## No long nerve cord, isoform C (nolo), Drosophila melanogaster

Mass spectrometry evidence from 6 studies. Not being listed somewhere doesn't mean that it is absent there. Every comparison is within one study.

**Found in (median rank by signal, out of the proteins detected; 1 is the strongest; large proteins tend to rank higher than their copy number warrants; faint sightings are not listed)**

  head — rank 2700 of 5300 (3 studies, 2200 to 3200)
  S2R+ cells — rank 3000 of 4300 (1 study)

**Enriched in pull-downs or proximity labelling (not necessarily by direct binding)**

  anti-BRP immunoprecipitation vs IgG control, in immunoprecipitates from synaptosome preparations of adult Drosophila melanogaster heads: 27-fold (n=4)
  poly(I:C) vs poly(C), in nucleic acid affinity pull-downs from lysates of Drosophila melanogaster S2 cells: 2.9-fold (n=4)